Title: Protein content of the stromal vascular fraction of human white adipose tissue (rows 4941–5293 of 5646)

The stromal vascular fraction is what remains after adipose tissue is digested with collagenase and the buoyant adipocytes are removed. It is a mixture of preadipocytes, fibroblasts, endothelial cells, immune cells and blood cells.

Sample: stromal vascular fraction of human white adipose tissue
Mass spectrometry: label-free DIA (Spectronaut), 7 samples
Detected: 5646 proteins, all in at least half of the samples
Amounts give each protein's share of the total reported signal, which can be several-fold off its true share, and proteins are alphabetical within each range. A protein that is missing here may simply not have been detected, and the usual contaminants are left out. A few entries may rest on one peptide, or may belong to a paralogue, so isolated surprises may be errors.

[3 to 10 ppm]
gene_name	accession	name
ACACA	Q13085	Acetyl-CoA carboxylase 1
ACBD5	Q5T8D3	Acyl-CoA-binding domain-containing protein 5
ACSL6	Q9UKU0	Long-chain-fatty-acid--CoA ligase 6
ADCY7	P51828	Adenylate cyclase type 7
ADGRF5	Q8IZF2	Adhesion G protein-coupled receptor F5
ADHFE1	Q8IWW8	Hydroxyacid-oxoacid transhydrogenase, mitochondrial
AFG2B	Q9BVQ7	ATPase family gene 2 protein homolog B
AGTR1	P30556	Type-1 angiotensin II receptor
AHCYL2	Q96HN2	Adenosylhomocysteinase 3
AKAP17A	Q02040	A-kinase anchor protein 17A
AKAP8	O43823	A-kinase anchor protein 8
ANKRD35	Q8N283	Ankyrin repeat domain-containing protein 35
ANTXR1	Q9H6X2	Anthrax toxin receptor 1
AP5B1	Q2VPB7	AP-5 complex subunit beta-1
APBB2	Q92870	Amyloid beta precursor protein binding family B member 2
ARID2	Q68CP9	AT-rich interactive domain-containing protein 2
ARMH3	Q5T2E6	Armadillo-like helical domain-containing protein 3
ASAP2	O43150	Arf-GAP with SH3 domain, ANK repeat and PH domain-containing protein 2
ASCC1	Q8N9N2	Activating signal cointegrator 1 complex subunit 1
ASCC3	Q8N3C0	Activating signal cointegrator 1 complex subunit 3
ATG2B	Q96BY7	Autophagy-related protein 2 homolog B
ATG5	Q9H1Y0	Autophagy protein 5
ATP6V1D	Q9Y5K8	V-type proton ATPase subunit D
AZGP1	P25311	Zinc-alpha-2-glycoprotein
B3GALT6	Q96L58	Beta-1,3-galactosyltransferase 6
B3GLCT	Q6Y288	Beta-1,3-glucosyltransferase
BCAR1	P56945	Breast cancer anti-estrogen resistance protein 1
BCR	P11274	Breakpoint cluster region protein
BLTP2	Q14667	Bridge-like lipid transfer protein family member 2
BORCS5	Q969J3	BLOC-1-related complex subunit 5
BORCS6	Q96GS4	BLOC-1-related complex subunit 6
BRAT1	Q6PJG6	Integrator complex assembly factor BRAT1
BYSL	Q13895	Bystin
C17orf75	Q9HAS0	Protein Njmu-R1
C2CD2	Q9Y426	C2 domain-containing protein 2
C3AR1	Q16581	C3a anaphylatoxin chemotactic receptor
CADM1	Q9BY67	Cell adhesion molecule 1
CARMIL1	Q5VZK9	F-actin-uncapping protein LRRC16A
CC2D1B	Q5T0F9	Coiled-coil and C2 domain-containing protein 1B
CCDC86	Q9H6F5	Coiled-coil domain-containing protein 86
CCDC88A	Q3V6T2	Girdin
CCDC92	Q53HC0	Coiled-coil domain-containing protein 92
CD180	Q99467	CD180 antigen
CDC34	P49427	Ubiquitin-conjugating enzyme E2 R1
CDC40	O60508	Pre-mRNA-processing factor 17
CHD3	Q12873	Chromodomain-helicase-DNA-binding protein 3
CHMP2B	Q9UQN3	Charged multivesicular body protein 2b
CHMP6	Q96FZ7	Charged multivesicular body protein 6
CKMT2	P17540	Creatine kinase S-type, mitochondrial
CLSTN1	O94985	Calsyntenin-1
CMTM4	Q8IZR5	CKLF-like MARVEL transmembrane domain-containing protein 4
COBLL1	Q53SF7	Cordon-bleu protein-like 1
COMP	P49747	Cartilage oligomeric matrix protein
COQ3	Q9NZJ6	Ubiquinone biosynthesis O-methyltransferase, mitochondrial
CTSK	P43235	Cathepsin K
CWC15	Q9P013	Spliceosome-associated protein CWC15 homolog
CWC22	Q9HCG8	Pre-mRNA-splicing factor CWC22 homolog
CXorf38	Q8TB03	Uncharacterized protein CXorf38
CYP2S1	Q96SQ9	Cytochrome P450 2S1
DCP1A	Q9NPI6	mRNA-decapping enzyme 1A
DDX54	Q8TDD1	ATP-dependent RNA helicase DDX54
DDX56	Q9NY93	Probable ATP-dependent RNA helicase DDX56
DENND3	A2RUS2	DENN domain-containing protein 3
DMAP1	Q9NPF5	DNA methyltransferase 1-associated protein 1
DNASE1L1	P49184	Deoxyribonuclease-1-like 1
DOCK4	Q8N1I0	Dedicator of cytokinesis protein 4
DOK1	Q99704	Docking protein 1
DPY30	Q9C005	Protein dpy-30 homolog
DR1	Q01658	Protein Dr1
DTNBP1	Q96EV8	Dysbindin
DUS3L	Q96G46	tRNA-dihydrouridine(47) synthase [NAD(P)(+)]-like
DYNLT1	P63172	Dynein light chain Tctex-type 1
EBF1	Q9UH73	Transcription factor COE1
EDEM3	Q9BZQ6	ER degradation-enhancing alpha-mannosidase-like protein 3
EIF2B2	P49770	Translation initiation factor eIF2B subunit beta
EIF4EBP2	Q13542	Eukaryotic translation initiation factor 4E-binding protein 2
EIF4G3	A0A0U1RQK7	Isoform of O43432, Eukaryotic translation initiation factor 4 gamma 3
ELOVL1	Q9BW60	Very long chain fatty acid elongase 1
ERAP2	Q6P179	Endoplasmic reticulum aminopeptidase 2
ERCC2	P18074	General transcription and DNA repair factor IIH helicase subunit XPD
FAM107B	Q9H098	Protein FAM107B
FAM180B	Q6P0A1	Protein FAM180B
FAS	P25445	Tumor necrosis factor receptor superfamily member 6
FASTKD2	Q9NYY8	FAST kinase domain-containing protein 2, mitochondrial
FCGR1A/FCGR1BP	P12314	High affinity immunoglobulin gamma Fc receptor I
FDFT1	P37268	Squalene synthase
FERRY3	Q9NQ89	Ferry endosomal RAB5 effector complex subunit 3
FIS1	Q9Y3D6	Mitochondrial fission 1 protein
FKBP14	Q9NWM8	Peptidyl-prolyl cis-trans isomerase FKBP14
FRRS1	Q6ZNA5	Ferric-chelate reductase 1
FTSJ3	Q8IY81	pre-rRNA 2'-O-ribose RNA methyltransferase FTSJ3
GABPB1	Q06547	GA-binding protein subunit beta-1
GALNT7	Q86SF2	N-acetylgalactosaminyltransferase 7
GAMT	Q14353	Guanidinoacetate N-methyltransferase
GATAD2B	Q8WXI9	Transcriptional repressor p66-beta
GCC1	Q96CN9	GRIP and coiled-coil domain-containing protein 1
GEMIN4	P57678	Gem-associated protein 4
GFER	P55789	FAD-linked sulfhydryl oxidase ALR
GIPC1	O14908	PDZ domain-containing protein GIPC1
GLE1	Q53GS7	mRNA export factor GLE1
GOLPH3L	Q9H4A5	Golgi phosphoprotein 3-like
GSK3A	P49840	Glycogen synthase kinase-3 alpha
H1-1	Q02539	Histone H1.1
HABP4	Q5JVS0	Intracellular hyaluronan-binding protein 4
HAX1	O00165	HCLS1-associated protein X-1
HCCS	P53701	Holocytochrome c-type synthase
HEATR3	Q7Z4Q2	HEAT repeat-containing protein 3
ICAM2	P13598	Intercellular adhesion molecule 2
IFI44	Q8TCB0	Interferon-induced protein 44
IGF1R	P08069	Insulin-like growth factor 1 receptor
IGF2BP2	Q9Y6M1	Insulin-like growth factor 2 mRNA-binding protein 2
IGFBP2	P18065	Insulin-like growth factor-binding protein 2
IGKV4-1	P06312	Immunoglobulin kappa variable 4-1
INTS4	Q96HW7	Integrator complex subunit 4
INTS9	Q9NV88	Integrator complex subunit 9
IPO13	O94829	Importin-13
IPO8	O15397	Importin-8
IRAK1	P51617	Interleukin-1 receptor-associated kinase 1
IRAK4	Q9NWZ3	Interleukin-1 receptor-associated kinase 4
ITPRIP	Q8IWB1	Inositol 1,4,5-trisphosphate receptor-interacting protein
JAK2	O60674	Tyrosine-protein kinase JAK2
KDELR2	P33947	ER lumen protein-retaining receptor 2
KIF13B	Q9NQT8	Kinesin-like protein KIF13B
LACC1	Q8IV20	Purine nucleoside phosphorylase LACC1
LARS2	Q15031	Leucine--tRNA ligase, mitochondrial
LDLR	P01130	Low-density lipoprotein receptor
LEO1	Q8WVC0	RNA polymerase-associated protein LEO1
LRSAM1	Q6UWE0	E3 ubiquitin-protein ligase LRSAM1
LTBP3	Q9NS15	Latent-transforming growth factor beta-binding protein 3
MAN1B1	Q9UKM7	Endoplasmic reticulum mannosyl-oligosaccharide 1,2-alpha-mannosidase
MAN2A2	P49641	Alpha-mannosidase 2x
MAPK9	P45984	Mitogen-activated protein kinase 9
MATN2	O00339	Matrilin-2
MAX	P61244	Protein max
MAZ	P56270	Myc-associated zinc finger protein
MCM4	P33991	DNA replication licensing factor MCM4
MCM7	P33993	DNA replication licensing factor MCM7
MED23	Q9ULK4	Mediator of RNA polymerase II transcription subunit 23
MED4	Q9NPJ6	Mediator of RNA polymerase II transcription subunit 4
MEF2D	Q14814	Myocyte-specific enhancer factor 2D
METTL14	Q9HCE5	N(6)-adenosine-methyltransferase non-catalytic subunit METTL14
MFAP1	P55081	Microfibrillar-associated protein 1
MIA2	Q96PC5	Melanoma inhibitory activity protein 2
MICALL1	Q8N3F8	MICAL-like protein 1
MIDEAS	Q6PJG2	Mitotic deacetylase-associated SANT domain protein
MORC3	Q14149	MORC family CW-type zinc finger protein 3
MORF4L1	Q9UBU8	Mortality factor 4-like protein 1
MOV10	Q9HCE1	Helicase MOV-10
MPC1	Q9Y5U8	Mitochondrial pyruvate carrier 1
MROH1	Q8NDA8	Maestro heat-like repeat-containing protein family member 1
MRPL1	Q9BYD6	Large ribosomal subunit protein uL1m
MRPL16	Q9NX20	Large ribosomal subunit protein uL16m
MRPL28	Q13084	Large ribosomal subunit protein bL28m
MRPL30	Q8TCC3	Large ribosomal subunit protein uL30m
MRPL42	Q9Y6G3	Large ribosomal subunit protein mL42
MRPS15	P82914	Small ribosomal subunit protein uS15m
MRPS17	Q9Y2R5	Small ribosomal subunit protein uS17m
MSH6	P52701	DNA mismatch repair protein Msh6
MT-ND3	P03897	NADH-ubiquinone oxidoreductase chain 3
MT1E	P04732	Metallothionein-1E
MTG1	Q9BT17	Mitochondrial ribosome-associated GTPase 1
MTHFSD	Q2M296	Methenyltetrahydrofolate synthase domain-containing protein
MTPAP	Q9NVV4	Poly(A) RNA polymerase, mitochondrial
MTSS2	Q765P7	Protein MTSS 2
MXRA8	Q9BRK3	Matrix remodeling-associated protein 8
MYCBP	Q99417	c-Myc-binding protein
MYCBP2	O75592	E3 ubiquitin-protein ligase MYCBP2
N4BP1	O75113	NEDD4-binding protein 1
NAA50	Q9GZZ1	N-alpha-acetyltransferase 50
NAT1	P18440	Arylamine N-acetyltransferase 1
NCOR2	Q9Y618	Nuclear receptor corepressor 2
NDUFAF1	Q9Y375	Complex I intermediate-associated protein 30, mitochondrial
NGFR	P08138	Tumor necrosis factor receptor superfamily member 16
NINJ1	Q92982	Ninjurin-1
NKAPL/NKAP	Q5M9Q1	NKAP-like protein
NME7	Q9Y5B8	Nucleoside diphosphate kinase homolog 7
NOC4L	Q9BVI4	Nucleolar complex protein 4 homolog
NOL10	Q9BSC4	Nucleolar protein 10
NOL11	Q9H8H0	Nucleolar protein 11
NOL3	O60936	Nucleolar protein 3
NOTCH3	Q9UM47	Neurogenic locus notch homolog protein 3
NSMCE4A	Q9NXX6	Non-structural maintenance of chromosomes element 4 homolog A
NTAN1	Q96AB6	Protein N-terminal asparagine amidohydrolase
NUCKS1	Q9H1E3	Nuclear ubiquitous casein and cyclin-dependent kinase substrate 1
NUFIP2	Q7Z417	FMR1-interacting protein NUFIP2
OAS1	P00973	2'-5'-oligoadenylate synthase 1
OASL	Q15646	2'-5'-oligoadenylate synthase-like protein
OPTN	Q96CV9	Optineurin
OSBPL10	Q9BXB5	Oxysterol-binding protein-related protein 10
OSBPL11	Q9BXB4	Oxysterol-binding protein-related protein 11
OSBPL2	Q9H1P3	Oxysterol-binding protein-related protein 2
OTUD4	Q01804	OTU domain-containing protein 4
PARL	Q9H300	Presenilin-associated rhomboid-like protein, mitochondrial
PAXBP1	Q9Y5B6	PAX3- and PAX7-binding protein 1
PBLD	P30039	Phenazine biosynthesis-like domain-containing protein
PBRM1	Q86U86	Protein polybromo-1
PCM1	A0A5H1ZRS1	Isoform of Q15154, PCM1_C domain-containing protein
PDCL	Q13371	Phosducin-like protein
PDCL3	Q9H2J4	Phosducin-like protein 3
PDZD11	Q5EBL8	PDZ domain-containing protein 11
PFKFB3	Q16875	6-phosphofructo-2-kinase/fructose-2,6-bisphosphatase 3
PFN3	P60673	Profilin-3
PHC2	Q8IXK0	Polyhomeotic-like protein 2
PHIP	Q8WWQ0	PH-interacting protein
PHKB	Q93100	Phosphorylase b kinase regulatory subunit beta
PHYHD1	Q5SRE7	Phytanoyl-CoA dioxygenase domain-containing protein 1
PIP5K1A	Q99755	Phosphatidylinositol 4-phosphate 5-kinase type-1 alpha
PIR	O00625	Pirin
PLCD3	Q8N3E9	1-phosphatidylinositol 4,5-bisphosphate phosphodiesterase delta-3
PLD1	Q13393	Phospholipase D1
PLD2	O14939	Phospholipase D2
PLEKHA2	Q9HB19	Pleckstrin homology domain-containing family A member 2
PLIN2	Q99541	Perilipin-2
PLTP	P55058	Phospholipid transfer protein
POP1	Q99575	Ribonucleases P/MRP protein subunit POP1
PPFIA1	Q13136	Liprin-alpha-1
PPIL4	Q8WUA2	Peptidyl-prolyl cis-trans isomerase-like 4
PPIP5K2	O43314	Inositol hexakisphosphate and diphosphoinositol-pentakisphosphate kinase 2
PPP1R14B	Q96C90	Protein phosphatase 1 regulatory subunit 14B
PPP2R1B	P30154	Serine/threonine-protein phosphatase 2A 65 kDa regulatory subunit A beta isoform
PQBP1	O60828	Polyglutamine-binding protein 1
PRKAB2	O43741	5'-AMP-activated protein kinase subunit beta-2
PTDSS1	P48651	Phosphatidylserine synthase 1
PTPRS	Q13332	Receptor-type tyrosine-protein phosphatase S
PVR	A0A0C4DG49	Isoform of P15151, Poliovirus receptor
R3HCC1	Q9Y3T6	R3H and coiled-coil domain-containing protein 1
RABEP2	Q9H5N1	Rab GTPase-binding effector protein 2
RABGGTB	P53611	Geranylgeranyl transferase type-2 subunit beta
RAI14	Q9P0K7	Ankycorbin
RANBP9	Q96S59	Ran-binding protein 9
RBM17	Q96I25	Splicing factor 45
RBM26	Q5T8P6	RNA-binding protein 26
RBM5	P52756	RNA-binding protein 5
RBM6	P78332	RNA-binding protein 6
RBMS1	P29558	RNA-binding motif, single-stranded-interacting protein 1
RBPMS	Q93062	RNA-binding protein with multiple splicing
RCOR1	Q9UKL0	REST corepressor 1
RDH10	Q8IZV5	Retinol dehydrogenase 10
REEP3	Q6NUK4	Receptor expression-enhancing protein 3
RELCH	Q9P260	RAB11-binding protein RELCH
REPS1	Q96D71	RalBP1-associated Eps domain-containing protein 1
RFC3	P40938	Replication factor C subunit 3
RICTOR	Q6R327	Rapamycin-insensitive companion of mTOR
RNASEH2B	A0A087WXR7	Isoform of Q5TBB1, Ribonuclease H2 subunit B
RNASEL	Q05823	2-5A-dependent ribonuclease
RNF14	Q9UBS8	E3 ubiquitin-protein ligase RNF14
RPRD1A	Q96P16	Regulation of nuclear pre-mRNA domain-containing protein 1A
RPRD2	Q5VT52	Regulation of nuclear pre-mRNA domain-containing protein 2
RPS6KB2	Q9UBS0	Ribosomal protein S6 kinase beta-2
RRM2B	Q7LG56	Ribonucleoside-diphosphate reductase subunit M2 B
RTF2	Q9BY42	Replication termination factor 2
RUFY2	Q8WXA3	RUN and FYVE domain-containing protein 2
RXRA	P19793	Retinoic acid receptor RXR-alpha
S1PR2	O95136	Sphingosine 1-phosphate receptor 2
SACS	Q9NZJ4	Sacsin
SARM1	Q6SZW1	NAD(+) hydrolase SARM1
SDC2	P34741	Syndecan-2
SELENON	Q9NZV5	Selenoprotein N
SF3B4	Q15427	Splicing factor 3B subunit 4
SFSWAP	Q12872	Splicing factor, suppressor of white-apricot homolog
SGPL1	O95470	Sphingosine-1-phosphate lyase 1
SHFL	Q9NUL5	Shiftless antiviral inhibitor of ribosomal frameshifting protein
SIDT2	Q8NBJ9	SID1 transmembrane family member 2
SIGMAR1	Q99720	Sigma non-opioid intracellular receptor 1
SIK3	Q9Y2K2	Serine/threonine-protein kinase SIK3
SIRT5	Q9NXA8	NAD-dependent protein deacylase sirtuin-5, mitochondrial
SLC12A6	Q9UHW9	Solute carrier family 12 member 6
SLC17A5	Q9NRA2	Sialin
SLC22A3	O75751	Solute carrier family 22 member 3
SLC25A19	Q9HC21	Mitochondrial thiamine pyrophosphate carrier
SLC35A1	P78382	CMP-sialic acid transporter
SLC38A7	Q9NVC3	Sodium-coupled neutral amino acid transporter 7
SLCO3A1	Q9UIG8	Solute carrier organic anion transporter family member 3A1
SMAD3	P84022	Mothers against decapentaplegic homolog 3
SMARCB1	Q12824	SWI/SNF-related matrix-associated actin-dependent regulator of chromatin subfamily B member 1
SMARCC1	Q92922	SWI/SNF complex subunit SMARCC1
SMG1	Q96Q15	Serine/threonine-protein kinase SMG1
SMPD1	P17405	Sphingomyelin phosphodiesterase
SNAPIN	O95295	SNARE-associated protein Snapin
SNX30	Q5VWJ9	Sorting nexin-30
SPART	Q8N0X7	Spartin
SPRYD7	Q5W111	SPRY domain-containing protein 7
SRGAP1	Q7Z6B7	SLIT-ROBO Rho GTPase-activating protein 1
SRPK1	Q96SB4	SRSF protein kinase 1
SRPK2	P78362	SRSF protein kinase 2
SRPX	P78539	Sushi repeat-containing protein SRPX
STAMBP	O95630	STAM-binding protein
STON1	Q9Y6Q2	Stonin-1
TAF12	Q16514	Transcription initiation factor TFIID subunit 12
TAMM41	Q96BW9	Phosphatidate cytidylyltransferase, mitochondrial
TANK	Q92844	TRAF family member-associated NF-kappa-B activator
TAOK1	Q7L7X3	Serine/threonine-protein kinase TAO1
TBC1D10B	Q4KMP7	TBC1 domain family member 10B
TBCE	Q15813	Tubulin-specific chaperone E
TBRG4	Q969Z0	FAST kinase domain-containing protein 4
TCF25	Q9BQ70	Ribosome quality control complex subunit TCF25
TEX264	Q9Y6I9	Testis-expressed protein 264
TFE3	P19532	Transcription factor E3
THNSL1	Q8IYQ7	Threonine synthase-like 1
THOC3	Q96J01	THO complex subunit 3
THUMPD3	Q9BV44	tRNA (guanine(6)-N(2))-methyltransferase THUMP3
TJAP1	Q5JTD0	Tight junction-associated protein 1
TLR7	Q9NYK1	Toll-like receptor 7
TM2D2	Q9BX73	TM2 domain-containing protein 2
TMEM119	Q4V9L6	Transmembrane protein 119
TMEM177	Q53S58	Transmembrane protein 177
TMEM209	Q96SK2	Transmembrane protein 209
TMEM50B	P56557	Transmembrane protein 50B
TOM1L2	Q6ZVM7	TOM1-like protein 2
TRA2B	P62995	Transformer-2 protein homolog beta
TRAPPC8	Q9Y2L5	Trafficking protein particle complex subunit 8
TREX1	Q9NSU2	Three-prime repair exonuclease 1
TRIAP1	O43715	TP53-regulated inhibitor of apoptosis 1
TRIM3	O75382	Tripartite motif-containing protein 3
TRIM33	Q9UPN9	E3 ubiquitin-protein ligase TRIM33
TRIM38	O00635	E3 ubiquitin-protein ligase TRIM38
TRIP4	Q15650	Activating signal cointegrator 1
TRUB1	Q8WWH5	Pseudouridylate synthase TRUB1
TSC1	Q92574	Hamartin
TTC27	Q6P3X3	Tetratricopeptide repeat protein 27
TTC39B	Q5VTQ0	Tetratricopeptide repeat protein 39B
TXNL4A	P83876	Thioredoxin-like protein 4A
UBE3A	Q05086	Ubiquitin-protein ligase E3A
UBL3	O95164	Ubiquitin-like protein 3
UBQLN2	Q9UHD9	Ubiquilin-2
UBR5	O95071	E3 ubiquitin-protein ligase UBR5
UBXN4	Q92575	UBX domain-containing protein 4
UNC119B	A6NIH7	Protein unc-119 homolog B
UPP1	Q16831	Uridine phosphorylase 1
USP10	Q14694	Ubiquitin carboxyl-terminal hydrolase 10
USP3	Q9Y6I4	Ubiquitin carboxyl-terminal hydrolase 3
UTP20	O75691	Small subunit processome component 20 homolog
VAMP4	O75379	Vesicle-associated membrane protein 4
VCPIP1	Q96JH7	Deubiquitinating protein VCPIP1
VPS37A	Q8NEZ2	Vacuolar protein sorting-associated protein 37A
WDR12	Q9GZL7	Ribosome biogenesis protein WDR12
WDR6	Q9NNW5	tRNA (34-2'-O)-methyltransferase regulator WDR6
WWTR1	Q9GZV5	WW domain-containing transcription regulator protein 1
XPO6	Q96QU8	Exportin-6
XRN1	Q8IZH2	5'-3' exoribonuclease 1
XXYLT1	Q8NBI6	Xyloside xylosyltransferase 1
YIPF3	Q9GZM5	Protein YIPF3
YME1L1	Q96TA2	ATP-dependent zinc metalloprotease YME1L1
ZC3H14	Q6PJT7	Zinc finger CCCH domain-containing protein 14
ZC3HAV1L	Q96H79	Zinc finger CCCH-type antiviral protein 1-like
ZCCHC24	Q8N2G6	Zinc finger CCHC domain-containing protein 24
ZEB2	O60315	Zinc finger E-box-binding homeobox 2
ZFP91	Q96JP5	E3 ubiquitin-protein ligase ZFP91
ZFPL1	O95159	Zinc finger protein-like 1
ZNF326	Q5BKZ1	DBIRD complex subunit ZNF326
ZNF428	Q96B54	Zinc finger protein 428
ZNF740	Q8NDX6	Zinc finger protein 740
ZNRD2	O60232	Protein ZNRD2